# ebd1 (Earthbound 1), Drosophila melanogaster

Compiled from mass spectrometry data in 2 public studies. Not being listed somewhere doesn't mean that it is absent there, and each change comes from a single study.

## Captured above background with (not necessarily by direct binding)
* anti-dCoREST pull-down vs IgG control [anti-dCoREST pull-downs from nuclear extracts of Drosophila melanogaster S2 cells]: quantified only in anti-dCoREST (n=4)

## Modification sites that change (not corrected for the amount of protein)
* K396 SUMOylation (diGly remnant on lysine) (Q9W0N9): 6xHis-SUMO-TR pull-down vs wild-type control pull-down [ovaries of adult Drosophila melanogaster, Ni-affinity purified and K-GG enriched]: quantified only in His-SUMO (n=3)
* K402 SUMOylation (diGly remnant on lysine) (Q9W0N9): 6xHis-SUMO-TR pull-down vs wild-type control pull-down [ovaries of adult Drosophila melanogaster, Ni-affinity purified and K-GG enriched]: quantified only in His-SUMO (n=3)